== 4-diphosphocytidyl-2-C-methyl-D-erythritol kinase (ispE), Pseudomonas aeruginosa ==

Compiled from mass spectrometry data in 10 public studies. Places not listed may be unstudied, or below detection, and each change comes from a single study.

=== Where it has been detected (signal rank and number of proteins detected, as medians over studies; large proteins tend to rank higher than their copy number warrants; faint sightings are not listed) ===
* cultured cells	no. 1800 of 3100 (10 studies, middle half 1400 to 2000)
* cultured cells (Pseudomonas aeruginosa with Pseudomonas phage phiKZ)	no. 2200 of 3300 (1 study)

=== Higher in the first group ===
* Pseudomonas aeruginosa UCBPP-PA14 cells in MOPS minimal medium; nutrient-replete growth vs 48 h nitrogen starvation: 2.3-fold (n=4)
* Pseudomonas aeruginosa PAO1 cells; 10 µM D3 vs DMSO: 2.6-fold (n=4)

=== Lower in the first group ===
* Pseudomonas aeruginosa clinical isolate LESB58 grown in cation-adjusted Mueller-Hinton broth; carbenicillin (4 h) vs untreated 4 h control: 2.6-fold (n=4)
* Pseudomonas aeruginosa clinical isolate LESB58 grown in cation-adjusted Mueller-Hinton broth; piperacillin (4 h) vs untreated 4 h control: 2-fold (n=4)